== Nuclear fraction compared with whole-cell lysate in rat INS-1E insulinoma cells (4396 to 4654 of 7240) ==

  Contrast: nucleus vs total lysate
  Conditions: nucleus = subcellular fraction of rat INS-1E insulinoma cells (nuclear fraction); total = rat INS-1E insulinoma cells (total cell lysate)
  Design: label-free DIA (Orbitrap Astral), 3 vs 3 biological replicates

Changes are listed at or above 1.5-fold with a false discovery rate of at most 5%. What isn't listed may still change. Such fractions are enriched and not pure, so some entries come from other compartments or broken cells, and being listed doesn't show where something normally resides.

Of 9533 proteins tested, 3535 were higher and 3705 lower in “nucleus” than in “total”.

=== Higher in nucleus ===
  Plk1 Serine/threonine-protein kinase PLK	3.1×, 3/3 agree
  Dhx16 Pre-mRNA-splicing factor ATP-dependent RNA helicase DHX16	3.1×, 3/3 agree
  Birc3 RING-type E3 ubiquitin transferase	3.1×, 3/3 agree
  Psd Pleckstrin and Sec7 domain containing	3.1×, 3/3 agree
  Marf1 Meiosis regulator and mRNA stability factor 1	3.1×, 3/3 agree
  Ncbp1 Nuclear cap-binding protein subunit 1	3.1×, 3/3 agree
  Znf830 Zinc finger protein 830	3.1×, 3/3 agree
  Unc5c Netrin receptor UNC5C	3.1×, 3/3 agree
  Suds3 SDS3 homolog, SIN3A corepressor complex component	3.1×, 3/3 agree
  Epn2 Epsin 2	3.1×, 3/3 agree
  Ccdc61 Centrosomal protein CCDC61	3.1×, 3/3 agree
  Aopep Aminopeptidase O	3.1×, 3/3 agree
  Rpl9 Large ribosomal subunit protein uL6	3.1×, 3/3 agree
  Elk3 ETS transcription factor ELK3	3.1×, 2/2 agree
  Ankar Ankyrin and armadillo repeat containing	3.1×, 2/2 agree
  Ap2b1 AP-2 complex subunit beta	3.1×, 3/3 agree
  Cep95 Centrosomal protein of 95 kDa	3.1×, 3/3 agree
  Lpl Lipoprotein lipase	3.1×, 3/3 agree
  Dedd Death effector domain-containing protein	3.1×, 3/3 agree
  Rpl18 Large ribosomal subunit protein eL18	3.1×, 3/3 agree
  Fbxl6 F-box/LRR-repeat protein 6	3.1×, 3/3 agree
  Cdk13 Cyclin-dependent kinase 13	3.1×, 3/3 agree
  Itch E3 ubiquitin-protein ligase	3.1×, 3/3 agree
  Xkr5 XK-related protein	3.1×, 3/3 agree
  Ercc3 General transcription and DNA repair factor IIH helicase/translocase subunit XPB	3.1×, 3/3 agree
  Rhbdl3 Rhomboid-related protein 3	3.1×, 3/3 agree
  Rps26 Small ribosomal subunit protein eS26	3.1×, 3/3 agree
  ENSRNOG00000067069 60S ribosomal protein L7a	3.1×, 3/3 agree
  Smn1 Survival motor neuron protein	3.1×, 3/3 agree
  Rap2b Ras-related protein Rap-2b	3.1×, 3/3 agree
  Nr2f6 Nuclear receptor subfamily 2 group F member 6	3.1×, 3/3 agree
  Taf4 TATA-box binding protein associated factor 4	3.1×, 3/3 agree
  Wdr43 WD repeat domain 43	3.1×, 3/3 agree
  Atp2b4 Plasma membrane calcium-transporting ATPase 4	3.1×, 3/3 agree
  Kcnd3 A-type voltage-gated potassium channel KCND3	3×, 3/3 agree
  Puf60 Poly(U)-binding-splicing factor PUF60	3×, 3/3 agree
  Ppie peptidylprolyl isomerase	3×, 3/3 agree
  Synj2bp Synaptojanin-2-binding protein	3×, 3/3 agree
  Robo1 Roundabout guidance receptor 1	3×, 3/3 agree
  Flvcr1 Choline/ethanolamine transporter FLVCR1	3×, 3/3 agree
  Kif16b Kinesin family member 16B	3×, 3/3 agree
  Fbxo38 F-box protein 38	3×, 3/3 agree
  Atp6ap1 ATPase H+ transporting accessory protein 1	3×, 3/3 agree
  F8 Coagulation factor VIII	3×, 3/3 agree
  Depdc5 GATOR1 complex protein DEPDC5	3×, 3/3 agree
  Dock8 Dedicator of cytokinesis 8	3×, 3/3 agree
  Prpf18 Pre-mRNA-splicing factor 18	3×, 3/3 agree
  Ppfia4 PTPRF interacting protein alpha 4	3×, 3/3 agree
  LOC134480579 Large ribosomal subunit protein eL21	3×, 3/3 agree
  Ccdc112 Coiled-coil domain containing 112	3×, 3/3 agree
  Cox7c Cytochrome c oxidase subunit 7C, mitochondrial	3×, 3/3 agree
  Foxred1 FAD-dependent oxidoreductase domain-containing protein 1	3×, 3/3 agree
  Kansl1 KAT8 regulatory NSL complex subunit 1	3×, 3/3 agree
  Itgb3bp Centromere protein R	3×, 3/3 agree
  Unc13a Unc-13 homolog A	3×, 3/3 agree
  Bag4 BAG cochaperone 4	3×, 3/3 agree
  Cnnm1 Metal transporter	3×, 3/3 agree
  Zcrb1 Zinc finger CCHC-type and RNA-binding motif-containing protein 1	3×, 3/3 agree
  Kctd13 PDIP1	3×, 3/3 agree
  Ankrd26 Ankyrin repeat domain containing 26	3×, 3/3 agree
  Mpdz Multiple PDZ domain protein	3×, 3/3 agree
  Sall1 Sal-like protein 1	3×, 3/3 agree
  Dag1 Dystroglycan 1	3×, 3/3 agree
  Gdap1 Ganglioside-induced differentiation-associated protein 1	3×, 3/3 agree
  Mecom MDS1 and EVI1 complex locus	3×, 3/3 agree
  Hist1h2bq Histone H2B	3×, 3/3 agree
  Tgfbi Transforming growth factor-beta-induced protein ig-h3	3×, 3/3 agree
  Rbm8a RNA-binding protein 8A	3×, 3/3 agree
  Gdf11 Growth/differentiation factor 11	3×, 3/3 agree
  Parl Presenilin-associated rhomboid-like protein, mitochondrial	3×, 3/3 agree
  Prpf19 Pre-mRNA-processing factor 19	3×, 3/3 agree
  Cacul1 CDK2-associated and cullin domain-containing protein 1	3×, 3/3 agree
  Gucy2c Guanylyl cyclase C	3×, 3/3 agree
  Ddx55 ATP-dependent RNA helicase	3×, 3/3 agree
  Bnip3 BCL2 interacting protein 3	3×, 3/3 agree
  Khdrbs1 KH domain-containing, RNA-binding, signal transduction-associated protein 1	3×, 3/3 agree
  Tgfa Protransforming growth factor alpha	3×, 2/2 agree
  Mybbp1a Myb-binding protein 1A	3×, 3/3 agree
  Hltf Helicase-like transcription factor	3×, 3/3 agree
  Cables1 Cdk5 and Abl enzyme substrate 1	3×, 3/3 agree
  Usp3 Ubiquitin carboxyl-terminal hydrolase	3×, 3/3 agree
  Cldnd1 Claudin domain containing 1	3×, 3/3 agree
  Enox2 Ecto-NOX disulfide-thiol exchanger 2	3×, 3/3 agree
  Slc39a10 Solute carrier family 39 member 10	3×, 3/3 agree
  Isg20l1 Interferon stimulated exonuclease gene 20 like 1	3×, 3/3 agree
  Rnf111 Ring finger protein 111	3×, 3/3 agree
  Plod3 Multifunctional procollagen lysine hydroxylase and glycosyltransferase LH3	3×, 3/3 agree
  Tor1aip1 Torsin-1A-interacting protein 1	3×, 3/3 agree
  Slc2a1 Solute carrier family 2, facilitated glucose transporter member 1	3×, 3/3 agree
  Rtf2 Replication termination factor 2	3×, 3/3 agree
  Runx1 Runt-related transcription factor 1	3×, 3/3 agree
  Dhx36 ATP-dependent DNA/RNA helicase DHX36	3×, 3/3 agree
  Dhrs4 Dehydrogenase/reductase SDR family member 4	3×, 3/3 agree
  Aggf1 Angiogenic factor with G patch and FHA domains 1	3×, 3/3 agree
  Amigo1 Amphoterin-induced protein 1	3×, 3/3 agree
  Atp2b1 Calcium-transporting ATPase	3×, 3/3 agree
  Ercc2 DNA 5'-3' helicase	3×, 3/3 agree
  Sap30l Histone deacetylase complex subunit SAP30L	3×, 3/3 agree
  H2bc18 Histone H3	3×, 3/3 agree
  Cstf2 Cleavage stimulation factor subunit 2	3×, 3/3 agree
  Nlrx1 NLR family member X1	3×, 3/3 agree
  Kmt2b Histone-lysine N-methyltransferase 2B	3×, 3/3 agree
  Zfp712 Zinc finger protein 712	3×, 3/3 agree
  Trim26 Tripartite motif-containing 26	3×, 3/3 agree
  Fam171a2 Family with sequence similarity 171, member A2	3×, 3/3 agree
  Slc35g1 Solute carrier family 35, member G1	3×, 3/3 agree
  Kdm5a [histone H3]-trimethyl-L-lysine(4) demethylase	3×, 3/3 agree
  Yjefn3 NADH dehydrogenase [ubiquinone] 1 alpha subcomplex subunit 13	3×, 3/3 agree
  Fmr1 Fragile X messenger ribonucleoprotein 1	3×, 3/3 agree
  Rcbtb1 RCC1 and BTB domain-containing protein 1	2.9×, 3/3 agree
  Atf7ip2 Activating transcription factor 7 interacting protein 2	2.9×, 3/3 agree
  Sf3a1 Splicing factor 3A subunit 1	2.9×, 3/3 agree
  Nid2 Nidogen-2	2.9×, 2/2 agree
  Enpp3 Ectonucleotide pyrophosphatase/phosphodiesterase family member 3	2.9×, 3/3 agree
  Dbt Dihydrolipoamide acetyltransferase component of pyruvate dehydrogenase complex	2.9×, 3/3 agree
  Timm17a Mitochondrial import inner membrane translocase subunit Tim17-A	2.9×, 3/3 agree
  Krtcap3 Keratinocyte-associated protein 3	2.9×, 3/3 agree
  Slc7a4 Solute carrier family 7, member 4	2.9×, 3/3 agree
  Znf518a Zinc finger protein 518A	2.9×, 3/3 agree
  Slc38a2 Sodium-coupled neutral amino acid symporter 2	2.9×, 3/3 agree
  Raver1 Ribonucleoprotein PTB-binding 1	2.9×, 3/3 agree
  Arl10 ADP-ribosylation factor like GTPase 10	2.9×, 3/3 agree
  Bmp3 Bone morphogenetic protein 3	2.9×, 3/3 agree
  Aurka Aurora kinase A	2.9×, 3/3 agree
  Cd47 Leukocyte surface antigen CD47	2.9×, 3/3 agree
  Atp1a3 Sodium/potassium-transporting ATPase subunit alpha	2.9×, 3/3 agree
  Alpl Alkaline phosphatase, tissue-nonspecific isozyme	2.9×, 3/3 agree
  Sorcs2 Sortilin-related VPS10 domain containing receptor 2	2.9×, 3/3 agree
  B4galt6 Beta-1,4-galactosyltransferase 6	2.9×, 3/3 agree

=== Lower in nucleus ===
  Hmgcl Hydroxymethylglutaryl-CoA lyase, mitochondrial	2.7×, 3/3 agree
  Lpgat1 Lysophosphatidylglycerol acyltransferase 1	2.7×, 3/3 agree
  Plekha8 Pleckstrin homology domain-containing family A member 8	2.7×, 3/3 agree
  Psrc1 Proline/serine-rich coiled-coil protein 1	2.7×, 3/3 agree
  Rusf1 RUS family member 1	2.7×, 3/3 agree
  Scpep1 Retinoid-inducible serine carboxypeptidase	2.7×, 3/3 agree
  Larp6 La ribonucleoprotein 6, translational regulator	2.7×, 3/3 agree
  Diaph1 Protein diaphanous homolog 1	2.7×, 3/3 agree
  Lrrc59 Leucine-rich repeat-containing protein 59	2.7×, 3/3 agree
  Sesn2 Sestrin 2	2.7×, 3/3 agree
  Zswim8 Zinc finger, SWIM-type containing 8	2.7×, 3/3 agree
  Pdx1 Pancreas/duodenum homeobox protein 1	2.7×, 3/3 agree
  Fyco1 FYVE and coiled-coil domain-containing protein 1	2.7×, 3/3 agree
  Wdhd1 WD repeat and HMG-box DNA-binding protein 1	2.7×, 3/3 agree
  Pcbd2 4a-hydroxytetrahydrobiopterin dehydratase	2.7×, 3/3 agree
  Vps8 VPS8 subunit of CORVET complex	2.7×, 3/3 agree
  Vgll4 Vestigial like 4 (Drosophila)	2.7×, 2/2 agree
  Clybl Citramalyl-CoA lyase, mitochondrial	2.6×, 3/3 agree
  Xrcc5 X-ray repair cross complementing 5	2.6×, 3/3 agree
  Btd Biotinidase	2.6×, 3/3 agree
  Zdhhc24 Probable palmitoyltransferase ZDHHC24	2.6×, 3/3 agree
  Polr3c DNA-directed RNA polymerase III subunit RPC3	2.6×, 3/3 agree
  Osbpl11 Oxysterol-binding protein	2.6×, 3/3 agree
  Ivd Isovaleryl-CoA dehydrogenase, mitochondrial	2.6×, 3/3 agree
  Fdxr NADPH:adrenodoxin oxidoreductase, mitochondrial	2.6×, 3/3 agree
  Idh3g Isocitrate dehydrogenase	2.6×, 3/3 agree
  Srp54 Signal recognition particle subunit SRP54	2.6×, 3/3 agree
  Shmt2 Serine hydroxymethyltransferase	2.6×, 3/3 agree
  Rai2 Retinoic acid induced 2	2.6×, 3/3 agree
  Mlycd Malonyl-CoA decarboxylase, mitochondrial	2.6×, 3/3 agree
  Vps35l VPS35 endosomal protein-sorting factor-like	2.6×, 3/3 agree
  Hsd17b12 Very-long-chain 3-oxoacyl-CoA reductase	2.6×, 3/3 agree
  Dennd5b DENN domain containing 5B	2.6×, 3/3 agree
  Epm2aip1 EPM2A interacting protein 1	2.6×, 3/3 agree
  Trafd1 TRAF-type zinc finger domain-containing protein 1	2.6×, 3/3 agree
  Selenoi Selenoprotein I	2.6×, 3/3 agree
  Cisd3 CDGSH iron sulfur domain 3	2.6×, 3/3 agree
  Naglu Alpha-N-acetylglucosaminidase	2.6×, 3/3 agree
  Ncbp2as2 NCBP2 antisense 2 (head to head)	2.6×, 3/3 agree
  Prkcsh Glucosidase 2 subunit beta	2.6×, 3/3 agree
  Sacm1l Phosphatidylinositol-3-phosphatase SAC1	2.6×, 3/3 agree
  Dnajc15 DnaJ heat shock protein family (Hsp40) member C15	2.6×, 3/3 agree
  Rbck1 RanBP-type and C3HC4-type zinc finger-containing protein 1	2.6×, 3/3 agree
  Cpt2 Carnitine O-palmitoyltransferase 2, mitochondrial	2.6×, 3/3 agree
  Mpc1 Mitochondrial pyruvate carrier	2.6×, 3/3 agree
  Pitrm1 Presequence protease, mitochondrial	2.6×, 3/3 agree
  Acad8 Isobutyryl-CoA dehydrogenase, mitochondrial	2.6×, 3/3 agree
  Fkbp15 peptidylprolyl isomerase	2.6×, 3/3 agree
  Fhip2a FHF complex subunit HOOK interacting protein 2A	2.6×, 3/3 agree
  Cplx2 Complexin-2	2.6×, 3/3 agree
  Retreg1 Reticulophagy regulator 1	2.6×, 3/3 agree
  Ubqln1 Ubiquilin 1	2.6×, 3/3 agree
  Them6 Protein THEM6	2.6×, 3/3 agree
  Eif2s2 Eukaryotic translation initiation factor 2 subunit 2	2.6×, 3/3 agree
  Dcaf11 DDB1- and CUL4-associated factor 11	2.6×, 3/3 agree
  Bcar1 Breast cancer anti-estrogen resistance protein 1	2.6×, 3/3 agree
  Chrac1 Chromatin accessibility complex subunit 1	2.6×, 3/3 agree
  Cdk2 Cyclin-dependent kinase 2	2.6×, 3/3 agree
  Psap Prosaposin	2.6×, 3/3 agree
  Zdhhc7 Palmitoyltransferase ZDHHC7	2.6×, 3/3 agree
  Ifitm2 Interferon induced transmembrane protein 3	2.6×, 3/3 agree
  Cbfb Core-binding factor subunit beta	2.6×, 3/3 agree
  Auh Methylglutaconyl-CoA hydratase, mitochondrial	2.6×, 3/3 agree
  Rnf5 E3 ubiquitin-protein ligase RNF5	2.6×, 3/3 agree
  Lclat1 Lysocardiolipin acyltransferase 1	2.6×, 3/3 agree
  Rars2 Probable arginine--tRNA ligase, mitochondrial	2.6×, 3/3 agree
  Atpsckmt ATP synthase subunit C lysine N-methyltransferase	2.6×, 3/3 agree
  Map2k7 Dual specificity mitogen-activated protein kinase kinase 7	2.6×, 3/3 agree
  Slc22a17 Solute carrier family 22, member 17	2.6×, 3/3 agree
  D2hgdh D-2-hydroxyglutarate dehydrogenase, mitochondrial	2.6×, 3/3 agree
  Dhrs1 Dehydrogenase/reductase SDR family member 1	2.6×, 3/3 agree
  Map4k5 Mitogen-activated protein kinase kinase kinase kinase	2.6×, 3/3 agree
  Decr2 Peroxisomal 2,4-dienoyl-CoA reductase [(3E)-enoyl-CoA-producing]	2.6×, 3/3 agree
  Dym Dymeclin	2.6×, 3/3 agree
  Crat Carnitine O-acetyltransferase	2.6×, 3/3 agree
  Slc44a4 Choline transporter-like protein 4	2.6×, 3/3 agree
  Acsl4 Long-chain-fatty-acid--CoA ligase 4	2.6×, 3/3 agree
  Agps Alkylglycerone-phosphate synthase	2.6×, 3/3 agree
  Erp29 Endoplasmic reticulum resident protein 29	2.6×, 3/3 agree
  Coq10a Coenzyme Q-binding protein COQ10 homolog B, mitochondrial	2.6×, 3/3 agree
  Coq3 Ubiquinone biosynthesis O-methyltransferase, mitochondrial	2.6×, 3/3 agree
  Tmem254 Transmembrane protein 254	2.6×, 3/3 agree
  Ndrg3 Protein NDRG3-like	2.6×, 3/3 agree
  Acsl1 Long-chain-fatty-acid--CoA ligase 1	2.6×, 3/3 agree
  Mindy1 Ubiquitin carboxyl-terminal hydrolase MINDY-1	2.6×, 3/3 agree
  Washc2c WASH complex subunit 2C	2.6×, 3/3 agree
  Atg2b Autophagy related 2B	2.6×, 3/3 agree
  Hook1 Hook microtubule-tethering protein 1	2.6×, 3/3 agree
  Atp5pb ATP synthase peripheral stalk subunit b, mitochondrial	2.6×, 3/3 agree
  Nfkb2 Nuclear factor NF-kappa-B p100 subunit	2.6×, 3/3 agree
  Vmp1 Vacuole membrane protein 1	2.6×, 3/3 agree
  Taok1 non-specific serine/threonine protein kinase	2.6×, 3/3 agree
  Pgrmc2 Membrane-associated progesterone receptor component 2	2.6×, 3/3 agree
  Btf3l4 Transcription factor BTF3	2.6×, 3/3 agree
  Gaa Lysosomal alpha-glucosidase	2.6×, 3/3 agree
  Tmem9 Tmem9 protein	2.6×, 3/3 agree
  Stk11 Serine/threonine-protein kinase STK11	2.6×, 3/3 agree
  Eeig1 Estrogen-induced osteoclastogenesis regulator 1	2.6×, 3/3 agree
  Poglut3 Protein O-glucosyltransferase 3	2.6×, 3/3 agree
  Cnp 2',3'-cyclic-nucleotide 3'-phosphodiesterase	2.6×, 3/3 agree
  Cic Protein capicua homolog	2.5×, 3/3 agree
  Emc7 Endoplasmic reticulum membrane protein complex subunit 7	2.5×, 3/3 agree
  Cars2 cysteine--tRNA ligase	2.5×, 3/3 agree
  Arhgap44 Rho GTPase-activating protein 44	2.5×, 3/3 agree
  Becn1 Beclin-1	2.5×, 3/3 agree
  Ap4b1 AP complex subunit beta	2.5×, 3/3 agree
  Letm1 Mitochondrial proton/calcium exchanger protein	2.5×, 3/3 agree
  Grpel2 GrpE protein homolog	2.5×, 3/3 agree
  Nudt13 NAD(P)H pyrophosphatase NUDT13, mitochondrial	2.5×, 3/3 agree
  Oxct1 Succinyl-CoA:3-ketoacid coenzyme A transferase 1, mitochondrial	2.5×, 3/3 agree
  Mfsd14b Hippocampus abundant transcript-like protein 1	2.5×, 3/3 agree
  Ids Iduronate 2-sulfatase	2.5×, 3/3 agree
  Acadm Medium-chain specific acyl-CoA dehydrogenase, mitochondrial	2.5×, 3/3 agree
  Smpd1 Sphingomyelin phosphodiesterase	2.5×, 3/3 agree
  Zdhhc15 Palmitoyltransferase	2.5×, 2/2 agree
  Ghdc GH3 domain containing	2.5×, 3/3 agree
  Cnpy2 Canopy FGF signaling regulator 2	2.5×, 3/3 agree
  Cyfip2 Cytoplasmic FMR1-interacting protein	2.5×, 3/3 agree
  Me2 Malic enzyme	2.5×, 3/3 agree
  Lats1 non-specific serine/threonine protein kinase	2.5×, 3/3 agree
  Dnajc28 DnaJ heat shock protein family (Hsp40) member C28	2.5×, 3/3 agree
  Q642A4 UPF0598 protein C8orf82 homolog	2.5×, 3/3 agree
  Cyp4f1 Cytochrome P450 4F1	2.5×, 3/3 agree
  Pcca Propionyl-CoA carboxylase alpha chain, mitochondrial	2.5×, 3/3 agree
  Pih1d1 PIH1 domain-containing protein 1	2.5×, 3/3 agree
  Rps6ka4 Ribosomal protein S6 kinase	2.5×, 3/3 agree
  Atl3 Atlastin GTPase 3	2.5×, 3/3 agree
  Sgpp1 Sphingosine-1-phosphate phosphatase 1	2.5×, 3/3 agree
  Pold2 DNA polymerase delta subunit 2	2.5×, 3/3 agree
  Tacc2 Transforming, acidic coiled-coil containing protein 2	2.5×, 3/3 agree